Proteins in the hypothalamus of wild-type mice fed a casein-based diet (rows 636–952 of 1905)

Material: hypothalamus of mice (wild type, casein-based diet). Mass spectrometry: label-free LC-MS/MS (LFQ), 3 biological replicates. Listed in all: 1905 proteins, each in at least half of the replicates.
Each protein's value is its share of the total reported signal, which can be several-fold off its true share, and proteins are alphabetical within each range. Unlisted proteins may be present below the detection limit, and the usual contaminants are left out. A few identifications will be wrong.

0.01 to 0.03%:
gene name	protein id	protein name
Abr	Q5SSL4	Active breakpoint cluster region-related protein
Acot13	Q9CQR4	Acyl-coenzyme A thioesterase 13
Acsbg1	Q99PU5	Long-chain-fatty-acid--CoA ligase ACSBG1
Acsf2	Q8VCW8	Medium-chain acyl-CoA ligase ACSF2, mitochondrial
Actr1a	P61164	Alpha-centractin
Add3	Q9QYB5	Gamma-adducin
Agk	Q9ESW4	Acylglycerol kinase, mitochondrial
Ahcyl2	Q68FL4	Putative adenosylhomocysteinase 3
Ahsa1	Q8BK64	Activator of 90 kDa heat shock protein ATPase homolog 1
Aifm1	Q9Z0X1	Apoptosis-inducing factor 1, mitochondrial
Ak3	Q9WTP7	GTP:AMP phosphotransferase AK3, mitochondrial
Ak4	Q9WUR9	Adenylate kinase 4, mitochondrial
Akr7a2	Q8CG76	Aflatoxin B1 aldehyde reductase member 2
Alg2	Q9DBE8	Alpha-1,3/1,6-mannosyltransferase ALG2
Ank3	G5E8K5	Ankyrin-3
Anp32a	O35381	Acidic leucine-rich nuclear phosphoprotein 32 family member A
Anxa7	Q07076	Annexin A7
Ap2s1	P62743	AP-2 complex subunit sigma
Ap3b2	Q9JME5	AP-3 complex subunit beta-2
Ap3d1	O54774	AP-3 complex subunit delta-1
Ap3m2	Q8R2R9	AP-3 complex subunit mu-2
Aqp4	P55088	Aquaporin-4
Arf5	P84084	ADP-ribosylation factor 5
Arl8a	Q8VEH3	ADP-ribosylation factor-like protein 8A
Arpc3	Q9JM76	Actin-related protein 2/3 complex subunit 3
Arpc4	P59999	Actin-related protein 2/3 complex subunit 4
Arpc5l	Q9D898	Actin-related protein 2/3 complex subunit 5-like protein
Atcay	Q8BHE3	Caytaxin
Atl1	Q8BH66	Atlastin-1
Atox1	O08997	Copper transport protein ATOX1
Atp5mf	P56135	ATP synthase F(0) complex subunit f, mitochondrial
Atp5mg	Q9CPQ8	ATP synthase F(0) complex subunit g, mitochondrial
Atp5mj	P56379	ATP synthase F(0) complex subunit j, mitochondrial
Atp6v1f	Q9D1K2	V-type proton ATPase subunit F
Atxn10	P28658	Ataxin-10
Baiap3	Q80TT2	BAI1-associated protein 3
Bcat1	P24288	Branched-chain-amino-acid aminotransferase, cytosolic
Bphl	Q8R164	Serine hydrolase BPHL
Bsn	O88737	Protein bassoon
Cacna2d2	Q6PHS9	Voltage-dependent calcium channel subunit alpha-2/delta-2
Calb1	P12658	Calbindin
Camk2g	Q923T9	Calcium/calmodulin-dependent protein kinase type II subunit gamma
Capn2	O08529	Calpain-2 catalytic subunit
Cd200	O54901	OX-2 membrane glycoprotein
Cd47	Q61735	Leukocyte surface antigen CD47
Cdc37	Q61081	Hsp90 co-chaperone Cdc37
Cdh13	Q9WTR5	Cadherin-13
Cdk5	P49615	Cyclin-dependent kinase 5
Chchd3	Q9CRB9	MICOS complex subunit Mic19
Chchd6	Q91VN4	MICOS complex subunit Mic25
Clasp2	Q8BRT1	CLIP-associating protein 2
Cmpk2	Q3U5Q7	UMP-CMP kinase 2, mitochondrial
Cndp2	Q9D1A2	Cytosolic non-specific dipeptidase
Cntnap1	O54991	Contactin-associated protein 1
Cops3	O88543	COP9 signalosome complex subunit 3
Cops6	O88545	COP9 signalosome complex subunit 6
Coro1b	Q9WUM3	Coronin-1B
Cox7a2	P48771	Cytochrome c oxidase subunit 7A2, mitochondrial
Cplx1	P63040	Complexin-1
Cpne6	Q9Z140	Copine-6
Cryab	P23927	Alpha-crystallin B chain
Cse1l	Q9ERK4	Exportin-2
Csnk2a1	Q60737	Casein kinase II subunit alpha
Cstb	Q62426	Cystatin-B
Ctsb	P10605	Cathepsin B
Cyb5r3	Q9DCN2	NADH-cytochrome b5 reductase 3
Dars1	Q922B2	Aspartate--tRNA ligase, cytoplasmic
Dbnl	Q62418	Drebrin-like protein
Dclk1	Q9JLM8	Serine/threonine-protein kinase DCLK1
Ddb1	Q3U1J4	DNA damage-binding protein 1
Ddx1	Q91VR5	ATP-dependent RNA helicase DDX1
Ddx3x/D1Pas1	Q62167	ATP-dependent RNA helicase DDX3X
Dhx9	O70133	ATP-dependent RNA helicase A
Dmtn	Q9WV69	Dematin
Dnaja1	P63037	DnaJ homolog subfamily A member 1
Dpp10	Q6NXK7	Inactive dipeptidyl peptidase 10
Dtd1	Q9DD18	D-aminoacyl-tRNA deacylase 1
Dync1i1	O88485	Cytoplasmic dynein 1 intermediate chain 1
Dync1li1	Q8R1Q8	Cytoplasmic dynein 1 light intermediate chain 1
Dynll1	P63168	Dynein light chain 1, cytoplasmic
Efhd2	Q9D8Y0	EF-hand domain-containing protein D2
Ehd3	Q9QXY6	EH domain-containing protein 3
Elob	P62869	Elongin-B
Eloc	P83940	Elongin-C
Endod1	Q8C522	Endonuclease domain-containing 1 protein
Epn1	Q80VP1	Epsin-1
Etfdh	Q921G7	Electron transfer flavoprotein-ubiquinone oxidoreductase, mitochondrial
Fabp3	P11404	Fatty acid-binding protein, heart
Fabp7	P51880	Fatty acid-binding protein, brain
Fbxo2	Q80UW2	F-box only protein 2
Fis1	Q9CQ92	Mitochondrial fission 1 protein
Fkbp4	P30416	Peptidyl-prolyl cis-trans isomerase FKBP4
Fus	P56959	RNA-binding protein FUS
G6pdx	Q00612	Glucose-6-phosphate 1-dehydrogenase X
Ganab	Q8BHN3	Neutral alpha-glucosidase AB
Gars1	Q9CZD3	Glycine--tRNA ligase
Gdap1l1	Q8VE33	Ganglioside-induced differentiation-associated protein 1-like 1
Ggt7	Q99JP7	Glutathione hydrolase 7
Gmps	Q3THK7	GMP synthase [glutamine-hydrolyzing]
Gna11	P21278	Guanine nucleotide-binding protein subunit alpha-11
Gna13	P27601	Guanine nucleotide-binding protein subunit alpha-13
Gnb5	P62881	Guanine nucleotide-binding protein subunit beta-5
Gng4	P50153	Guanine nucleotide-binding protein G(I)/G(S)/G(O) subunit gamma-4
Gng7	Q61016	Guanine nucleotide-binding protein G(I)/G(S)/G(O) subunit gamma-7
Gphn	Q8BUV3	Gephyrin
Gps1	Q99LD4	COP9 signalosome complex subunit 1
Gpx4	O70325	Phospholipid hydroperoxide glutathione peroxidase GPX4
Grb2	Q60631	Growth factor receptor-bound protein 2
Grhpr	Q91Z53	Glyoxylate reductase/hydroxypyruvate reductase
Gsk3b	Q9WV60	Glycogen synthase kinase-3 beta
Gsta4	P24472	Glutathione S-transferase A4
Gsto1	O09131	Glutathione S-transferase omega-1
H1-4	P43274	Histone H1.4
H2bu2/H2bc26/H2bc21	Q9D2U9	H2B.U histone 2
Hacd3	Q8K2C9	Very-long-chain (3R)-3-hydroxyacyl-CoA dehydratase 3
Hadh	Q61425	Hydroxyacyl-coenzyme A dehydrogenase, mitochondrial
Hebp1	Q9R257	Heme-binding protein 1
Hepacam	Q640R3	Hepatic and glial cell adhesion molecule
Hibadh	Q99L13	3-hydroxyisobutyrate dehydrogenase, mitochondrial
Hibch	Q8QZS1	3-hydroxyisobutyryl-CoA hydrolase, mitochondrial
Hmgb1	P63158	High mobility group protein B1
Hnrnpa0	Q9CX86	Heterogeneous nuclear ribonucleoprotein A0
Hnrnpc	Q9Z204	Heterogeneous nuclear ribonucleoproteins C1/C2
Hnrnph1	O35737	Heterogeneous nuclear ribonucleoprotein H
Hpca	P84075	Neuron-specific calcium-binding protein hippocalcin
Hpcal4	Q8BGZ1	Hippocalcin-like protein 4
Hsd17b10	O08756	3-hydroxyacyl-CoA dehydrogenase type-2
Hyou1	Q9JKR6	Hypoxia up-regulated protein 1
Iars2	Q8BIJ6	Isoleucine--tRNA ligase, mitochondrial
Itih3	Q61704	Inter-alpha-trypsin inhibitor heavy chain H3
Itpa	Q9D892	Inosine triphosphate pyrophosphatase
Ivd	Q9JHI5	Isovaleryl-CoA dehydrogenase, mitochondrial
Kcnab2	P62482	Voltage-gated potassium channel subunit beta-2
Kcnj10	Q9JM63	ATP-sensitive inward rectifier potassium channel 10
Kgd4	Q9CQX8	Alpha-ketoglutarate dehydrogenase component 4
Kif5c	P28738	Kinesin heavy chain isoform 5C
Klc1	O88447	Kinesin light chain 1
Lancl2	Q9JJK2	LanC-like protein 2
Lin7a	Q8JZS0	Protein lin-7 homolog A
Lin7c	O88952	Protein lin-7 homolog C
Lmnb2	P21619	Lamin-B2
Lonp1	Q8CGK3	Lon protease homolog, mitochondrial
Lrp1	Q91ZX7	Prolow-density lipoprotein receptor-related protein 1
Lrpprc	Q6PB66	Leucine-rich PPR motif-containing protein, mitochondrial
Lxn	P70202	Latexin
Lypla2	Q9WTL7	Acyl-protein thioesterase 2
Macf1	Q9QXZ0	Microtubule-actin cross-linking factor 1, isoforms 1/2/3/4
Map1lc3a	Q91VR7	Microtubule-associated protein 1 light chain 3 alpha
Map2k4	P47809	Dual specificity mitogen-activated protein kinase kinase 4
Mapk3	Q63844	Mitogen-activated protein kinase 3
Mapre2	Q8R001	Microtubule-associated protein RP/EB family member 2
Me1	P06801	NADP-dependent malic enzyme
Mtcl3	Q6NZL0	Microtubule cross-linking factor 3
Mtco1	P00397	Cytochrome c oxidase subunit 1
Mthfd1	Q922D8	C-1-tetrahydrofolate synthase, cytoplasmic
Nap1l1	P28656	Nucleosome assembly protein 1-like 1
Nap1l4	Q78ZA7	Nucleosome assembly protein 1-like 4
Nap1l5	Q9JJF0	Nucleosome assembly protein 1-like 5
Ndrg3	Q9QYF9	Protein NDRG3
Ndrg4	Q8BTG7	Protein NDRG4
Ndufa3	Q9CQ91	NADH dehydrogenase [ubiquinone] 1 alpha subcomplex subunit 3
Ndufa7	Q9Z1P6	NADH dehydrogenase [ubiquinone] 1 alpha subcomplex subunit 7
Ndufab1	Q9CR21	Acyl carrier protein, mitochondrial
Ndufb11	O09111	NADH dehydrogenase [ubiquinone] 1 beta subcomplex subunit 11, mitochondrial
Ndufb5	Q9CQH3	NADH dehydrogenase [ubiquinone] 1 beta subcomplex subunit 5, mitochondrial
Ndufb7	Q9CR61	NADH dehydrogenase [ubiquinone] 1 beta subcomplex subunit 7
Ndufb8	Q9D6J5	NADH dehydrogenase [ubiquinone] 1 beta subcomplex subunit 8, mitochondrial
Ndufb9	Q9CQJ8	NADH dehydrogenase [ubiquinone] 1 beta subcomplex subunit 9
Ndufc2	Q9CQ54	NADH dehydrogenase [ubiquinone] 1 subunit C2
Ndufs4	Q9CXZ1	NADH dehydrogenase [ubiquinone] iron-sulfur protein 4, mitochondrial
Ndufs7	Q9DC70	NADH dehydrogenase [ubiquinone] iron-sulfur protein 7, mitochondrial
Nebl	Q9DC07	LIM zinc-binding domain-containing Nebulette
Necap1	Q9CR95	Adaptin ear-binding coat-associated protein 1
Nherf1	P70441	Na(+)/H(+) exchange regulatory cofactor NHE-RF1
Nipsnap2	O55126	Protein NipSnap homolog 2
Nrgn	P60761	Neurogranin
Nrxn3	Q6P9K9	Neurexin-3
Nudc	O35685	Nuclear migration protein nudC
Nudt11/Nudt10	P0C028	Diphosphoinositol polyphosphate phosphohydrolase 3-beta
Nudt3	Q9JI46	Diphosphoinositol polyphosphate phosphohydrolase 1
Nutf2	P61971	Nuclear transport factor 2
Oat	P29758	Ornithine aminotransferase, mitochondrial
Ola1	Q9CZ30	Obg-like ATPase 1
Oxr1	Q4KMM3	Oxidation resistance protein 1
Pacs1	Q8K212	Phosphofurin acidic cluster sorting protein 1
Pacsin2	Q9WVE8	Protein kinase C and casein kinase substrate in neurons protein 2
Paics	Q9DCL9	Bifunctional phosphoribosylaminoimidazole carboxylase/phosphoribosylaminoimidazole succinocarboxamide synthetase
Pcp4	P63054	Calmodulin regulator protein PCP4
Pdcd6ip	Q9WU78	Programmed cell death 6-interacting protein
Pde2a	Q922S4	cGMP-dependent 3',5'-cyclic phosphodiesterase
Pdhx	Q8BKZ9	Pyruvate dehydrogenase protein X component, mitochondrial
Penk	P22005	Proenkephalin-A
Pgm2l1	Q8CAA7	Glucose 1,6-bisphosphate synthase
Phf24	Q80TL4	PHD finger protein 24
Phpt1	Q9DAK9	14 kDa phosphohistidine phosphatase
Pip4k2b	Q80XI4	Phosphatidylinositol 5-phosphate 4-kinase type-2 beta
Pip5k1c	O70161	Phosphatidylinositol 4-phosphate 5-kinase type-1 gamma
Plcb1	Q9Z1B3	1-phosphatidylinositol 4,5-bisphosphate phosphodiesterase beta-1
Plxna1	P70206	Plexin-A1
Por	P37040	NADPH--cytochrome P450 reductase
Ppa2	Q91VM9	Inorganic pyrophosphatase 2, mitochondrial
Ppif	Q99KR7	Peptidyl-prolyl cis-trans isomerase F, mitochondrial
Ppm1a	P49443	Protein phosphatase 1A
Ppme1	Q8BVQ5	Protein phosphatase methylesterase 1
Ppp2ca	P63330	Serine/threonine-protein phosphatase 2A catalytic subunit alpha isoform
Ppp2r5e	Q61151	Serine/threonine-protein phosphatase 2A 56 kDa regulatory subunit epsilon isoform
Ppp3cb	P48453	Serine/threonine-protein phosphatase 2B catalytic subunit beta isoform
Ppp5c	Q60676	Serine/threonine-protein phosphatase 5
Prep	Q9QUR6	Prolyl endopeptidase
Prkar1a	Q9DBC7	cAMP-dependent protein kinase type I-alpha regulatory subunit
Prkcg	P63318	Protein kinase C gamma type
Prpf19	Q99KP6	Pre-mRNA-processing factor 19
Prxl2a	Q9CYH2	Peroxiredoxin-like 2A
Psip1	Q99JF8	PC4 and SFRS1-interacting protein
Psma2	P49722	Proteasome subunit alpha type-2
Psma3	O70435	Proteasome subunit alpha type-3
Psma4	Q9R1P0	Proteasome subunit alpha type-4
Psmb4	P99026	Proteasome subunit beta type-4
Psmb5	O55234	Proteasome subunit beta type-5
Psmb6	Q60692	Proteasome subunit beta type-6
Psmc1	P62192	26S proteasome regulatory subunit 4
Psmc3	O88685	26S proteasome regulatory subunit 6A
Psmc5	P62196	26S proteasome regulatory subunit 8
Psmd11	Q8BG32	26S proteasome non-ATPase regulatory subunit 11
Psmd2	Q8VDM4	26S proteasome non-ATPase regulatory subunit 2
Psmd5	Q8BJY1	26S proteasome non-ATPase regulatory subunit 5
Ptpn11	P35235	Tyrosine-protein phosphatase non-receptor type 11
Ptprn	Q60673	Receptor-type tyrosine-protein phosphatase-like N
Ptprn2	P80560	Receptor-type tyrosine-protein phosphatase N2
Rab1b	Q9D1G1	Ras-related protein Rab-1B
Rab21	P35282	Ras-related protein Rab-21
Rab35	Q6PHN9	Ras-related protein Rab-35
Rab5c	P35278	Ras-related protein Rab-5C
Rad23b	P54728	UV excision repair protein RAD23 homolog B
Rap1a	P62835	Ras-related protein Rap-1A
Rap2b	P61226	Ras-related protein Rap-2b
Rbbp9	O88851	Serine hydrolase RBBP9
Rcn2	Q8BP92	Reticulocalbin-2
Rdx	P26043	Radixin
Reep5	Q60870	Receptor expression-enhancing protein 5
Rph3a	P47708	Rabphilin-3A
Rpl10/Rpl10l	Q6ZWV3	Large ribosomal subunit protein uL16
Rpl11	Q9CXW4	Large ribosomal subunit protein uL5
Rpl12	P35979	Large ribosomal subunit protein uL11
Rpl13	P47963	Large ribosomal subunit protein eL13
Rpl19	P84099	Large ribosomal subunit protein eL19
Rpl23	P62830	Large ribosomal subunit protein uL14
Rpl3	P27659	Large ribosomal subunit protein uL3
Rpl30	P62889	Large ribosomal subunit protein eL30
Rpl32	P62911	Large ribosomal subunit protein eL32
Rpl4	Q9D8E6	Large ribosomal subunit protein uL4
Rpl5	P47962	Large ribosomal subunit protein uL18
Rpl6	P47911	Large ribosomal subunit protein eL6
Rpl7	P14148	Large ribosomal subunit protein uL30
Rpl7a	P12970	Large ribosomal subunit protein eL8
Rpl8	P62918	Large ribosomal subunit protein uL2
Rpn1	Q91YQ5	Dolichyl-diphosphooligosaccharide--protein glycosyltransferase subunit 1
Rps11	P62281	Small ribosomal subunit protein uS17
Rps12	P63323	Small ribosomal subunit protein eS12
Rps16	P14131	Small ribosomal subunit protein uS9
Rps18	P62270	Small ribosomal subunit protein uS13
Rps19	Q9CZX8	Small ribosomal subunit protein eS19
Rps2	P25444	Small ribosomal subunit protein uS5
Rps21	Q9CQR2	Small ribosomal subunit protein eS21
Rps6	P62754	Small ribosomal subunit protein eS6
Rps8	P62242	Small ribosomal subunit protein eS8
Rps9	Q6ZWN5	Small ribosomal subunit protein uS4
S100b	P50114	Protein S100-B
Sacm1l	Q9EP69	Phosphatidylinositol-3-phosphatase SAC1
Scamp5	Q9JKD3	Secretory carrier-associated membrane protein 5
Septin2	P42208	Septin-2
Set	Q9EQU5	Protein SET
Sgsm1	Q8BPQ7	Small G protein signaling modulator 1
Slc1a4	O35874	Neutral amino acid transporter A
Snd1	Q78PY7	Staphylococcal nuclease domain-containing protein 1
Srcin1	Q9QWI6	SRC kinase signaling inhibitor 1
Srsf3	P84104	Serine/arginine-rich splicing factor 3
Sst	P60041	Somatostatin
Strap	Q9Z1Z2	Serine-threonine kinase receptor-associated protein
Stx12	Q9ER00	Syntaxin-12
Stx1a	O35526	Syntaxin-1A
Sv2b	Q8BG39	Synaptic vesicle glycoprotein 2B
Tardbp	Q921F2	TAR DNA-binding protein 43
Tecr	Q9CY27	Very-long-chain enoyl-CoA reductase
Thop1	Q8C1A5	Thimet oligopeptidase
Timm50	Q9D880	Mitochondrial import inner membrane translocase subunit TIM50
Tmod2	Q9JKK7	Tropomodulin-2
Tollip	Q9QZ06	Toll-interacting protein
Tom1l2	Q5SRX1	TOM1-like protein 2
Tpm1	P58771	Tropomyosin alpha-1 chain
Tprg1l	Q9DBS2	Tumor protein p63-regulated gene 1-like protein
Tpt1	P63028	Translationally-controlled tumor protein
Trim2	Q9ESN6	Tripartite motif-containing protein 2
Trim28	Q62318	Transcription intermediary factor 1-beta
Tspan2	Q922J6	Tetraspanin-2
Tspan7	Q62283	Tetraspanin-7
Tst	P52196	Thiosulfate sulfurtransferase
Ttyh1	Q9D3A9	Protein tweety homolog 1
Tubb2b	Q9CWF2	Tubulin beta-2B chain
Ube2d3	P61079	Ubiquitin-conjugating enzyme E2 D3
Ube2l3	P68037	Ubiquitin-conjugating enzyme E2 L3
Ube2m	P61082	NEDD8-conjugating enzyme Ubc12
Ube2o	Q6ZPJ3	(E3-independent) E2 ubiquitin-conjugating enzyme UBE2O
Ube2v2	Q9D2M8	Ubiquitin-conjugating enzyme E2 variant 2
Usp14	Q9JMA1	Ubiquitin carboxyl-terminal hydrolase 14
Usp9x	P70398	Ubiquitin carboxyl-terminal hydrolase 9X
Vamp1	Q62442	Vesicle-associated membrane protein 1
Vcan	Q62059	Versican core protein
Vcl	Q64727	Vinculin
Vgf	Q0VGU4	Neurosecretory protein VGF
Wars1	P32921	Tryptophan--tRNA ligase, cytoplasmic
Wdr37	Q8CBE3	WD repeat-containing protein 37
Xpo1	Q6P5F9	Exportin-1
Yars1	Q91WQ3	Tyrosine--tRNA ligase, cytoplasmic
Ykt6	Q9CQW1	Synaptobrevin homolog YKT6

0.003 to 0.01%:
symbol	protein id	protein
Eef1d	P57776	Elongation factor 1-delta
Mgst3	Q9CPU4	Glutathione S-transferase 3, mitochondrial